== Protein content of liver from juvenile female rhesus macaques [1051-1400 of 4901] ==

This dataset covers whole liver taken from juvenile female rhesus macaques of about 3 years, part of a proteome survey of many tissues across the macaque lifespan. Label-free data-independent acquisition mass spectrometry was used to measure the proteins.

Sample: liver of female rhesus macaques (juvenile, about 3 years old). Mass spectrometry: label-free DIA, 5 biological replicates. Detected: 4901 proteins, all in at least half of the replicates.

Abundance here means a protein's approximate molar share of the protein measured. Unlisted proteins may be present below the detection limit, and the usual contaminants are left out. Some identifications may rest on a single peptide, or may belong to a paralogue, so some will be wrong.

1051. RAB5C (small monomeric GTPase) [A0A1D5QW07]: 82 ppm
1052. A0A1D5Q5J0: 82 ppm
1053. RBMX (Heterogeneous nuclear ribonucleoprotein G isoform 1) [H9FV03]: 82 ppm
1054. EIF6 (Eukaryotic translation initiation factor 6) [G7N4Z7]: 82 ppm
1055. CASC4 (Protein GOLM2) [H9FPH5]: 82 ppm
1056. EGK_02625 (Mitochondrial antiviral-signaling protein) [G7N2V5]: 82 ppm
1057. LCT (Lactase/phlorizin hydrolase) [F6V0B1]: 81 ppm
1058. EGK_04544 (Peptidyl-prolyl cis-trans isomerase) [G7N8C0]: 81 ppm
1059. ABCD3 (ATP-binding cassette sub-family D member 3) [A0A1D5RAV7]: 81 ppm
1060. C4BPA (C4b-binding protein alpha chain) [F6RNZ2]: 81 ppm
1061. LOC708660 (Ubiquinol-cytochrome c reductase hinge protein) [F6Z424]: 81 ppm
1062. PDLIM5 (PDZ and LIM domain 5) [A0A1D5R093]: 81 ppm
1063. ISOC1 (Isochorismatase domain-containing protein 1) [H9ESJ6]: 81 ppm
1064. ANP32A (Acidic leucine-rich nuclear phosphoprotein 32 family member) [G7MY28]: 81 ppm
1065. CLU (Clusterin) [F6S885]: 81 ppm
1066. SRSF6 (Serine and arginine rich splicing factor 6) [H9FYE8]: 81 ppm
1067. PSMC5 (26S proteasome regulatory subunit 8) [G7NJ84]: 81 ppm
1068. GNE (Bifunctional UDP-N-acetylglucosamine 2-epimerase/N-acetylmannosamine kinase) [A0A1D5Q9K1]: 81 ppm
1069. LOC703365 (Heteroous nuclear ribonucleoprotein H2) [A0A1D5Q9E9]: 81 ppm
1070. A0A1D5QG24: 81 ppm
1071. MARS1 (Methionine--tRNA ligase, cytoplasmic) [F6WGN2]: 81 ppm
1072. BGN (Biglycan) [F7ESZ3]: 81 ppm
1073. F7CSP8: 80 ppm
1074. F7GJF0: 80 ppm
1075. NDUFB6 (NADH dehydrogenase [ubiquinone] 1 beta subcomplex subunit 6) [A0A1D5QZD6]: 80 ppm
1076. NUDC (Nuclear migration protein nudC) [H9FNY2]: 80 ppm
1077. CTNND1 (Catenin delta 1) [F6QHH2]: 80 ppm
1078. NPHP3 (Nephrocystin-3) [F7DEY2]: 80 ppm
1079. MOGS (Mannosyl-oligosaccharide glucosidase) [H9F4V1]: 80 ppm
1080. UBE2Q2 (F-box only protein 22 isoform a) [H9FSU2]: 80 ppm, found in 4 of 5
1081. SRSF7 (Serine and arginine rich splicing factor 7) [F7GQT0]: 79 ppm
1082. F7HHF9 (26S proteasome regulatory subunit 4): 79 ppm
1083. NDUFA2 (NADH dehydrogenase [ubiquinone] 1 alpha subcomplex subunit 2) [H9EV74]: 79 ppm
1084. F6ZLR4: 79 ppm
1085. BCKDHB (3-methyl-2-oxobutanoate dehydrogenase (2-methylpropanoyl-transferring)) [F6QJG4]: 79 ppm
1086. POLR2M (DNA-directed RNA polymerase II subunit GRINL1A) [F7DXR1]: 79 ppm
1087. CAND1 (Cullin associated and neddylation dissociated 1) [H9EMN0]: 78 ppm
1088. CFH (Complement factor H) [H9H3P6]: 78 ppm
1089. NMRAL1 (NmrA-like family domain-containing protein 1) [H9FXL3]: 78 ppm
1090. FAM162A (Protein FAM162A) [A0A1D5QW58]: 78 ppm
1091. GNB1 (G protein subunit beta 1) [F7FXA9]: 78 ppm
1092. EPRS (Bifunctional glutamate/proline--tRNA ligase) [I0FPX4]: 78 ppm
1093. AKR1B1 (aldose reductase) [G7MME8]: 78 ppm
1094. A0A1D5Q4Y0: 78 ppm
1095. A0A059TER6 (Microtubule-associated protein): 78 ppm
1096. SNX1 (Sorting nexin-1) [F6QIL5]: 78 ppm
1097. ARPC5 (Actin-related protein 2/3 complex subunit 5) [H9ETU5]: 78 ppm
1098. A0A1D5R4A9: 77 ppm
1099. HINT1 (Histidine triad nucleotide-binding protein 1) [F6R248]: 77 ppm
1100. SEC61B (Protein transport protein Sec61 subunit beta) [F7B5P3]: 77 ppm
1101. A0A1D5QCF9: 77 ppm
1102. DDX1 (ATP-dependent RNA helicase) [A0A1D5R5R5]: 77 ppm
1103. AP2M1 (AP-2 complex subunit mu) [A0A1D5QBS6]: 76 ppm
1104. HNRNPA1 (Heteroous nuclear ribonucleoprotein A1) [F7HRD5]: 76 ppm
1105. A0A1D5R7T7: 76 ppm
1106. A0A1D5QYQ7: 76 ppm
1107. A0A1D5QR26: 76 ppm
1108. F6SAK8: 76 ppm
1109. GLS2 (glutaminase) [A0A1D5R0A7]: 76 ppm
1110. F7BKH1: 76 ppm
1111. AMBP (Protein AMBP) [F6UQI4]: 76 ppm
1112. A0A1D5QTJ0: 76 ppm
1113. TFG (Protein TFG isoform 1) [F7HHW2]: 76 ppm
1114. DHCR7 (7-dehydrocholesterol reductase) [I0FPN5]: 76 ppm
1115. F7HQM6: 76 ppm
1116. FAHD1 (Oxaloacetate tautomerase FAHD1, mitochondrial) [H9ESY3]: 76 ppm
1117. F6XR95: 75 ppm
1118. HNRNPH3 (Heterogeneous nuclear ribonucleoprotein H3 isoform a) [F6Y030]: 74 ppm
1119. A0A1D5QB83: 74 ppm
1120. EGK_18628 (Ig-like domain-containing protein) [G7MWW2]: 74 ppm
1121. EGK_18368 (nucleoside diphosphate phosphatase) [G7MYS4]: 74 ppm
1122. A0A1D5R894: 74 ppm
1123. PSMB3 (Proteasome subunit beta) [F7EIY0]: 74 ppm
1124. COPG1 (Coatomer subunit gamma) [H9FRE4]: 74 ppm
1125. CMPK1 (UMP-CMP kinase) [F7H6T9]: 74 ppm
1126. DYNLL2 (Dynein light chain) [H9ELW3]: 74 ppm
1127. F7DTR1: 74 ppm
1128. EGK_10413 (Peptidyl-prolyl cis-trans isomerase) [G7NLF2]: 74 ppm
1129. EGK_14010 (26S proteasome regulatory subunit 7) [G7MM23]: 73 ppm
1130. NUDT12 (NAD-capped RNA hydrolase NUDT12) [F7H9P5]: 73 ppm
1131. UBE2D1 (CDGSH iron-sulfur domain-containing protein 1) [A0A1D5R5P7]: 73 ppm
1132. MOCS2 (Molybdopterin synthase sulfur carrier subunit) [F7HSD9]: 73 ppm
1133. FCGR2B (Low affinity immunoglobulin gamma Fc region receptor III-A) [F7GVR2]: 73 ppm
1134. EGK_21465 (Large ribosomal subunit protein eL33) [G8F175]: 73 ppm
1135. RTN4 (Reticulon) [H9YXD4]: 73 ppm
1136. F7HLH9: 73 ppm
1137. A0A1D5QWD2: 73 ppm
1138. NDUFS5 (NADH dehydrogenase [ubiquinone] iron-sulfur protein 5) [H9FMQ9]: 73 ppm
1139. TFAM (Transcription factor A, mitochondrial) [F7FXP0]: 73 ppm
1140. NAPA (Alpha-soluble NSF attachment protein) [F6Z997]: 72 ppm
1141. GLDC (Glycine cleavage system P protein) [F6PUG5]: 72 ppm
1142. C19orf10 (UPF0556 protein C19orf10) [G7NMH7]: 72 ppm
1143. CA1 (Carbonic anhydrase) [F7CLQ5]: 72 ppm
1144. MESD (LRP chaperone MESD) [G7MYN0]: 72 ppm
1145. A0A1D5RL54: 72 ppm
1146. AS3MT (Arsenite methyltransferase) [A0A1D5R6R2]: 72 ppm
1147. NDUFA5 (NADH dehydrogenase [ubiquinone] 1 alpha subcomplex subunit 5) [H9F3K3]: 72 ppm
1148. A0A1D5QV07: 72 ppm
1149. RAB43 (Ras-related protein Rab-43) [I0FIG1]: 71 ppm
1150. NAXD (ATP-dependent (S)-NAD(P)H-hydrate dehydratase) [A0A1I7Q469]: 71 ppm
1151. SNRPD3 (Small nuclear ribonucleoprotein Sm D3) [F6X983]: 71 ppm
1152. LIMK2 (E3 ubiquitin-protein ligase RNF) [F6YXQ1]: 71 ppm
1153. MACROH2A1 (MacroH2A.1 histone) [F7BA25]: 71 ppm
1154. F7HRB8: 71 ppm, found in 4 of 5
1155. ERICH4 (2-oxoisovalerate dehydrogenase subunit alpha) [F6Z1E5]: 71 ppm
1156. HAO1 ((S)-2-hydroxy-acid oxidase) [F7HM71]: 70 ppm, found in 4 of 5
1157. A0A1D5R0G7: 70 ppm
1158. DPM3 (Dolichol-phosphate mannosyltransferase subunit 3) [F6R3K4]: 70 ppm
1159. LOC722929 (Tubulin beta chain) [F7HTD6]: 70 ppm
1160. PTPA (Serine/threonine-protein phosphatase 2A activator) [F7HEH5]: 70 ppm
1161. TNXB (Tenascin XB) [A0A1D5R8K4]: 70 ppm
1162. CYP1A1 (Cytochrome P450 1A) [G7MY68]: 70 ppm
1163. EGK_00344 (Basement membrane-specific heparan sulfate proteoglycan core protein) [G7MHF2]: 70 ppm
1164. SNRPB (Small nuclear ribonucleoprotein-associated protein) [A0A1D5Q2L1]: 70 ppm
1165. CP (Ceruloplasmin) [F7GFB4]: 70 ppm
1166. GAA (Lysosomal alpha-glucosidase) [H9EXA2]: 69 ppm
1167. A0A1D5R708: 69 ppm
1168. A0A1D5Q7J2: 69 ppm
1169. LPCAT3 (Lysophospholipid acyltransferase 5) [G7N5U7]: 69 ppm
1170. MCCC1 (Methylcrotonoyl-CoA carboxylase subunit alpha, mitochondrial) [H9FXC7]: 69 ppm
1171. EGK_19693 (Mannose-binding protein C) [G7N228]: 69 ppm
1172. A0A1D5QGP4: 69 ppm, found in 4 of 5
1173. UBXN4 (UBX domain-containing protein 4) [F6V7D5]: 68 ppm
1174. RAP2C (Ras-related protein Rap-2) [F6VPD5]: 68 ppm
1175. A0A1D5QSQ9: 68 ppm
1176. RHOC (Rho-related GTP-binding protein RhoC) [H9FMN7]: 68 ppm
1177. A0A1D5QS47: 68 ppm
1178. LTF (Lactotransferrin) [F7BYZ5]: 68 ppm
1179. ORM1 (Alpha-1-acid glycoprotein) [F7H7G9]: 68 ppm
1180. ANPEP (Aminopeptidase) [F6VKN1]: 68 ppm
1181. SCCPDH (Saccharopine dehydrogenase-like oxidoreductase) [H9ERF4]: 68 ppm
1182. ADHFE1 (Hydroxyacid-oxoacid transhydrogenase, mitochondrial) [F6T885]: 68 ppm
1183. EGK_09507 (AFG3-like protein 2) [G7NK86]: 68 ppm
1184. CRIP1 (Cysteine-rich protein 1) [F7DI11]: 68 ppm
1185. HACD3 (Very-long-chain (3R)-3-hydroxyacyl-CoA dehydratase) [A0A1D5QW53]: 67 ppm
1186. A0A1D5QA62: 67 ppm
1187. F7D0N2: 67 ppm
1188. CISD2 (CDGSH iron-sulfur domain-containing protein 2) [F6URX4]: 67 ppm
1189. TINF2 (Magnesium-dependent phosphatase 1) [A0A1D5RB17]: 67 ppm
1190. C14H11orf91 (CD59 glycoprotein) [A0A1D5RK97]: 67 ppm
1191. ABCA3 (ATP binding cassette subfamily A member 3) [F6QGN7]: 67 ppm
1192. A0A1D5QEU0: 67 ppm
1193. SNX5 (Sorting nexin) [F7AE06]: 67 ppm
1194. PPP2R1A (Protein phosphatase 2 scaffold subunit Aalpha) [F6RRV0]: 67 ppm
1195. F7HAK4: 67 ppm
1196. MYOM2 (Myomesin 2) [A0A1D5Q9T7]: 67 ppm
1197. ZYX (Zyxin) [H9ZDD0]: 67 ppm
1198. EGK_04917 (UDP-glucuronosyltransferase) [G7N980]: 67 ppm
1199. USP5 (Ubiquitin carboxyl-terminal hydrolase) [F7CT78]: 67 ppm
1200. A0A0H4LDU5 (Immunglobulin light chain variable region): 66 ppm
1201. A0A1D5R3Z1: 66 ppm
1202. SLC16A1 (Monocarboxylate transporter 1) [F7HQX2]: 66 ppm
1203. EGK_06415 (Growth arrest-specific protein 2) [G7NDR0]: 66 ppm
1204. SSB (La ribonucleoprotein) [H9FYW7]: 66 ppm
1205. GMPR2 (GMP reductase) [F7FJQ6]: 66 ppm
1206. ILF2 (Interleukin enhancer-binding factor 2) [F7HGD2]: 66 ppm
1207. TUBA8 (Tubulin alpha chain) [F6SAA0]: 66 ppm
1208. EGK_01171 (Na(+)/H(+) exchange regulatory cofactor NHE-RF3) [G7MG19]: 66 ppm
1209. A0A1D5QWZ3: 65 ppm
1210. EGK_13144 (5-hydroxyisourate hydrolase) [G7NQB7]: 65 ppm
1211. COASY (Bifunctional coenzyme A synthase) [F6YL76]: 65 ppm
1212. TMCO1 (Calcium load-activated calcium channel) [H9YVU9]: 65 ppm
1213. CYB5B (Cytochrome b5 type B) [A0A1D5QJT8]: 65 ppm
1214. GFPT1 (Glutamine--fructose-6-phosphate aminotransferase [isomerizing] 1) [F6TDC4]: 65 ppm
1215. MACROD1 (MACRO domain-containing protein 1) [H9F507]: 65 ppm
1216. EGK_19765 (small monomeric GTPase) [G7N293]: 65 ppm
1217. MLYCD (Malonyl-CoA decarboxylase, mitochondrial) [F7A0H2]: 65 ppm
1218. F7GYA0: 65 ppm
1219. TMEM97 (Transmembrane protein 97) [G7NGI6]: 65 ppm
1220. FRMD4B (FERM domain containing 4B) [A0A1D5QRR2]: 64 ppm
1221. EGK_06529 (Tripeptidyl-peptidase 1) [G7NE04]: 64 ppm
1222. F7HTW8: 64 ppm
1223. EGK_04526 (PDZ GRASP-type domain-containing protein) [G7N8A5]: 64 ppm
1224. PRELP (Prolargin) [F7FA61]: 64 ppm
1225. KNG1 (Kininogen 1) [A0A1D5RJ77]: 64 ppm
1226. EGK_12206 (LIM zinc-binding domain-containing protein) [G7MK81]: 63 ppm
1227. EDF1 (Endothelial differentiation-related factor 1) [F7DDM7]: 63 ppm
1228. SEPT7 (Septin) [H9YUE5]: 63 ppm
1229. EGK_04259 (Cytochrome c oxidase subunit) [G7N5T5]: 63 ppm
1230. KRAS (small monomeric GTPase) [F6SG80]: 63 ppm
1231. HDGF (Heparin binding growth factor) [H9EWD6]: 63 ppm
1232. ELANE (Elastase, neutrophil expressed) [F6YCH7]: 63 ppm
1233. PSMD7 (26S proteasome non-ATPase regulatory subunit 7) [F6TS39]: 63 ppm
1234. EGK_04932 (Collagen alpha-3(VI) chain) [G7N991]: 63 ppm
1235. SNX3 (Sorting nexin-3) [F6W8H1]: 63 ppm
1236. HABP2 (Factor VII-activating protease) [F7DAC5]: 63 ppm
1237. A0A1D5R913: 63 ppm
1238. SAA4 (Serum amyloid A protein) [F6V9Q5]: 63 ppm
1239. SERPING1 (Plasma protease C1 inhibitor) [F7F4G6]: 62 ppm
1240. PPP2CB (Serine/threonine-protein phosphatase) [F7HSM1]: 62 ppm
1241. MRI1 (Methylthioribose-1-phosphate isomerase) [G7NLY1]: 62 ppm
1242. LOC702677 (Large ribosomal subunit protein eL34) [F7DWL4]: 62 ppm
1243. MSN (Moesin) [F6RKW0]: 62 ppm
1244. GGT5 (Glutathione hydrolase 5 proenzyme) [H9Z2M1]: 62 ppm
1245. A0A1D5QGW4: 62 ppm
1246. VAPB (VAMP associated protein B and C) [F7ATW4]: 62 ppm
1247. RARS1 (Arginine--tRNA ligase, cytoplasmic) [F7ED88]: 62 ppm
1248. DHTKD1 (2-oxoadipate dehydrogenase complex component E1) [H9F6N8]: 62 ppm
1249. ND5 (NADH-ubiquinone oxidoreductase chain 5) [A0A088CFX4]: 62 ppm
1250. A0A1D5QD84: 62 ppm
1251. CLYBL (Citramalyl-CoA lyase, mitochondrial) [F7ETT5]: 62 ppm
1252. F7FKY6: 62 ppm
1253. DHCR24 (Delta(24)-sterol reductase) [F7ECX2]: 62 ppm
1254. F7EJW4 (NADH dehydrogenase [ubiquinone] iron-sulfur protein 5): 61 ppm
1255. A0A1D5R8E2: 61 ppm
1256. COL18A1 (Collagen alpha-1(XVIII) chain isoform 2) [I0FVB6]: 61 ppm
1257. LOC717946 (U8 snoRNA-decapping enzyme) [F6RQ47]: 61 ppm
1258. EGK_11823 (Peroxisomal bifunctional enzyme) [G7MJ42]: 61 ppm, found in 4 of 5
1259. DNAJC2 (DnaJ homolog subfamily C member 2) [G7MM22]: 61 ppm
1260. SERPINC1 (Antithrombin-III) [A0N066]: 61 ppm
1261. ELAVL1 (ELAV-like protein) [F7HS28]: 61 ppm
1262. EGK_04486 (Growth factor receptor-bound protein 14) [G7N872]: 60 ppm
1263. PHYH (Phytanoyl-CoA dioxygenase, peroxisomal) [D7SD69]: 60 ppm
1264. EIF3A (Eukaryotic translation initiation factor 3 subunit A) [F7EKN1]: 60 ppm
1265. A0A1D5Q9Z0: 60 ppm
1266. MYO1C (Unconventional myosin-Ic) [H9Z082]: 60 ppm
1267. NDUFB3 (NADH dehydrogenase [ubiquinone] 1 beta subcomplex subunit 3) [F6VFX1]: 60 ppm
1268. SCRN2 (Secernin-2) [F6VNV1]: 60 ppm
1269. CEP290 (Centrosomal protein 290) [F6VQV7]: 60 ppm
1270. EGK_14738 (Complement factor B) [G7MRL4]: 60 ppm
1271. F7HCD8: 60 ppm
1272. SEC14L4 (SEC14 like lipid binding 4) [A0A1D5QKR2]: 59 ppm
1273. F6WB73: 59 ppm
1274. GNA13 (G protein subunit alpha 13) [H9EP41]: 59 ppm
1275. NUTF2 (Nuclear transport factor 2) [H9EQR2]: 59 ppm
1276. THEM4 (Acyl-coenzyme A thioesterase THEM4) [F7CSA1]: 59 ppm
1277. EGK_06115 (Neuroblast differentiation-associated protein AHNAK) [G7NCU2]: 59 ppm
1278. LCP1 (Lymphocyte cytosolic protein 1) [F7A8Z5]: 59 ppm
1279. ACAD10 (Acyl-CoA dehydrogenase family member 10 isoform b) [H9EYT2]: 58 ppm
1280. F6X8A9: 58 ppm
1281. F6VZ47: 58 ppm
1282. EGK_05014 (Low molecular weight phosphotyrosine protein phosphatase) [G7NB71]: 58 ppm
1283. TAF15 (TATA-box binding protein associated factor 15) [A0A1D5Q2Q3]: 58 ppm
1284. A0A1D5RDY2: 58 ppm
1285. FERMT2 (Fermitin family homolog 2 isoform 2) [G7MXX4]: 58 ppm
1286. LDHD (Probable D-lactate dehydrogenase, mitochondrial) [F7HT65]: 58 ppm
1287. HINT2 (Histidine triad nucleotide binding protein 2) [F7GRL0]: 58 ppm
1288. A0A1D5R5M1: 58 ppm
1289. PSMD11 (26S proteasome non-ATPase regulatory subunit 11) [G7NGU5]: 58 ppm
1290. ARF6 (ADP-ribosylation factor 6) [F6RLV0]: 58 ppm
1291. F6RPS6: 57 ppm
1292. DPP3 (Dipeptidyl peptidase 3) [G7NC55]: 57 ppm
1293. EGK_09812 (Basigin) [G7NKX1]: 57 ppm
1294. SLC35B3 (Adenosine 3'-phospho 5'-phosphosulfate transporter 2) [F7AYG6]: 57 ppm
1295. AHSA1 (Activator of 90 kDa heat shock protein ATPase homolog 1) [A0A1D5QXA8]: 57 ppm
1296. HSD17B12 (Very-long-chain 3-oxoacyl-CoA reductase) [H9FVA1]: 57 ppm
1297. NUCB1 (Nucleobindin-1) [F6ZVE3]: 57 ppm
1298. TMEM33 (Transmembrane protein 33) [F7H2H1]: 56 ppm
1299. SORBS2 (Sorbin and SH3 domain containing 2) [F6S7M6]: 56 ppm
1300. MLEC (Malectin) [F7HJM2]: 56 ppm
1301. EGK_14023 (Nicotinamide phosphoribosyltransferase) [G7MM33]: 56 ppm
1302. FSCN1 (Fascin) [F7EX32]: 56 ppm
1303. TMEM167A (Protein kish) [F6UX17]: 56 ppm
1304. HSPA4 (Heat shock 70 kDa protein 4) [G7MUB7]: 56 ppm
1305. ACACB (acetyl-CoA carboxylase) [H9F7K7]: 56 ppm
1306. CROCC (Ciliary rootlet coiled-coil, rootletin) [F7F2G6]: 56 ppm
1307. A0A1D5Q6M3: 56 ppm
1308. EGK_18415 (Maleylacetoacetate isomerase) [G7MYW4]: 56 ppm, found in 3 of 5
1309. GSS (Glutathione synthetase) [F7EMC7]: 56 ppm
1310. A0A1D5QFW7: 55 ppm
1311. PNMA3 (PNMA family member 3) [A0A1D5QS80]: 55 ppm, found in 4 of 5
1312. RCN1 (Reticulocalbin-1) [H9EU26]: 55 ppm
1313. G7MTQ3: 55 ppm
1314. F6WHL1: 55 ppm
1315. ILF3 (Interleukin enhancer binding factor 3) [F7FLC1]: 55 ppm
1316. UBA2 (SUMO-activating enzyme subunit 2) [F6TLE0]: 55 ppm
1317. CDO1 (Cysteine dioxygenase) [F7DU10]: 55 ppm
1318. AASDHPPT (L-aminoadipate-semialdehyde dehydrogenase-phosphopantetheinyl transferase) [F7GS66]: 55 ppm
1319. UBE2D2 (E2 ubiquitin-conjugating enzyme) [F7BEK3]: 55 ppm
1320. GALT (Galactose-1-phosphate uridylyltransferase) [F7HA02]: 55 ppm
1321. A0A1D5REF1: 54 ppm
1322. A0A1D5Q231: 54 ppm
1323. PFKL (ATP-dependent 6-phosphofructokinase) [H9FVT0]: 54 ppm
1324. PSMD8 (26S proteasome non-ATPase regulatory subunit 8) [H9F7V1]: 54 ppm
1325. PSMB9 (Proteasome subunit beta) [F6UNF6]: 54 ppm
1326. PSMC4 (26S proteasome regulatory subunit 6B) [F7HIL8]: 54 ppm
1327. H9FPF5: 54 ppm
1328. FUBP1 (Far upstream element-binding protein 1) [A0A1D5QLH1]: 54 ppm
1329. PRXL2A (Peroxiredoxin-like 2A) [H9Z3J8]: 54 ppm
1330. NDUFB1 (NADH dehydrogenase [ubiquinone] 1 beta subcomplex subunit 1) [F6XBM3]: 54 ppm
1331. ARL6IP5 (PRA1 family protein) [F7FCU0]: 54 ppm
1332. SLIRP (SRA stem-loop-interacting RNA-binding protein, mitochondrial) [G7MYX2]: 54 ppm
1333. ARHGAP31 (Rho GTPase activating protein 31) [F7H049]: 54 ppm
1334. A0A1D5R6A0: 54 ppm
1335. ARGLU1 (Arginine and glutamate rich 1) [F7HNY2]: 54 ppm
1336. ATAD3A (ATPase family AAA domain-containing protein 3B) [H9EY26]: 54 ppm
1337. TPP2 (Tripeptidyl-peptidase 2) [F7FH37]: 53 ppm
1338. GSPT1 (G1 to S phase transition 1) [A0A1D5QHP9]: 53 ppm
1339. SEPHS1 (Selenide, water dikinase 1) [H9Z6J2]: 53 ppm
1340. PDCD6IP (Programmed cell death 6-interacting protein) [H9Z3W8]: 53 ppm
1341. ENPP1 (Ectonucleotide pyrophosphatase/phosphodiesterase family member 1) [F7GPN9]: 53 ppm
1342. REEP5 (Receptor expression-enhancing protein) [F6VJ89]: 53 ppm
1343. HECTD4 (HECT domain E3 ubiquitin protein ligase 4) [F6V133]: 53 ppm, found in 4 of 5
1344. DERL1 (Derlin) [A0A1D5QL17]: 53 ppm
1345. FN3K (protein-ribulosamine 3-kinase) [F6TWG7]: 53 ppm
1346. F7BTC4: 53 ppm
1347. KARS (Lysine--tRNA ligase) [F6TVH1]: 53 ppm
1348. ITGA1 (Integrin alpha-1) [F7GLS1]: 53 ppm
1349. A0A1D5QKU6: 53 ppm
1350. MRPS36 (28S ribosomal protein S36, mitochondrial) [H9YXX5]: 52 ppm
1351. THOP1 (Thimet oligopeptidase) [F7FGE8]: 52 ppm
1352. PEPD (Xaa-Pro dipeptidase) [G7NLG9]: 52 ppm
1353. PYGB (Alpha-1,4 glucan phosphorylase) [F6RV78]: 52 ppm
1354. SEC62 (Translocation protein SEC62) [F6TBV4]: 52 ppm
1355. FGGY (FGGY carbohydrate kinase domain-containing protein) [H9EZY6]: 52 ppm
1356. A0A1D5Q3Z5: 52 ppm
1357. RALY (RALY heteroous nuclear ribonucleoprotein) [F7EG42]: 52 ppm
1358. EGK_03076 (Xaa-Pro aminopeptidase 3) [G7N3X9]: 52 ppm
1359. PSMC6 (26S proteasome regulatory subunit 10B) [H9FXF5]: 51 ppm
1360. PSMD14 (26S proteasome non-ATPase regulatory subunit 14) [A0A1D5Q405]: 51 ppm
1361. F7G8J6: 51 ppm
1362. QARS1 (Glutamine--tRNA ligase) [A0A1D5QUA8]: 51 ppm
1363. FKBP5 (peptidylprolyl isomerase) [G7MRT5]: 51 ppm
1364. RTN3 (Reticulon) [H9Z0L1]: 51 ppm
1365. CYP39A1 (Cytochrome P450 family 39 subfamily A member 1) [F6QGA0]: 51 ppm
1366. EGK_03108 (NADH dehydrogenase [ubiquinone] 1 alpha subcomplex subunit 6) [G7N433]: 51 ppm
1367. RTN1 (Reticulon) [I2CY00]: 51 ppm
1368. HNMT (Histamine N-methyltransferase) [F7EYX9]: 51 ppm
1369. EXD2 (Exonuclease 3'-5' domain-containing protein 2) [I0FT23]: 51 ppm
1370. F7CWR5: 51 ppm
1371. F6R3N5: 51 ppm
1372. TBL2 (Transducin beta like 2) [A0A1D5QEB7]: 51 ppm
1373. EGK_01687 (40S ribosomal protein S25) [G7MEN0]: 51 ppm
1374. LYPLA2 (palmitoyl-protein hydrolase) [F7CKM3]: 51 ppm
1375. HIP1 (Huntingtin-interacting protein 1) [A0A1D5QH84]: 51 ppm
1376. SNTB1 (Beta-1-syntrophin) [F7H9E7]: 51 ppm
1377. SNX2 (Sorting nexin-2) [F7CPF6]: 51 ppm
1378. PPCS (Phosphopantothenate--cysteine ligase) [F6ZGL8]: 51 ppm
1379. EGK_13803 (Indolethylamine N-methyltransferase) [G7MLJ9]: 51 ppm
1380. DHODH (Haptoglobin) [A0A1D5QVL7]: 51 ppm, found in 3 of 5
1381. ND3 (NADH-ubiquinone oxidoreductase chain 3) [A0A088CEX5]: 51 ppm
1382. A0A1D5Q656: 50 ppm
1383. CYP7B1 (25/26-hydroxycholesterol 7alpha-hydroxylase) [F7GUB0]: 50 ppm
1384. A0A1D5Q3J7: 50 ppm
1385. NIT1 (Deaminated glutathione amidase) [F6V145]: 50 ppm
1386. MRC1 (Macrophage mannose receptor 1) [F6PK24]: 50 ppm
1387. CTNNB1 (Catenin beta-1) [F7GNE4]: 50 ppm
1388. ADI1 (Acireductone dioxygenase) [F6QS54]: 50 ppm
1389. GPD1L (Glycerol-3-phosphate dehydrogenase [NAD(+)]) [H9ET42]: 50 ppm
1390. PAFAH1B1 (Platelet-activating factor acetylhydrolase IB subunit alpha) [F7AE78]: 50 ppm
1391. CTSH (Pro-cathepsin H) [F6R7P5]: 50 ppm
1392. EGK_11903 (Major facilitator superfamily (MFS) profile domain-containing protein) [G7MJA8]: 50 ppm
1393. SLC37A4 (Glucose-6-phosphate translocase isoform 2) [G7NCE1]: 50 ppm
1394. HM13 (Histocompatibility minor 13) [F7BY21]: 50 ppm
1395. CTTN (Src substrate cortactin) [H9FR13]: 49 ppm
1396. STARD10 (StAR related lipid transfer domain containing 10) [A0A1D5RCW9]: 49 ppm
1397. PFKFB1 (6-phosphofructo-2-kinase/fructose-2,6-biphosphatase 1) [F6VBV5]: 49 ppm
1398. GART (Trifunctional purine biosynthetic protein adenosine-3) [H9EVS1]: 49 ppm
1399. RTRAF (RNA transcription, translation and transport factor protein) [F7E9I3]: 49 ppm
1400. F6SCE9: 49 ppm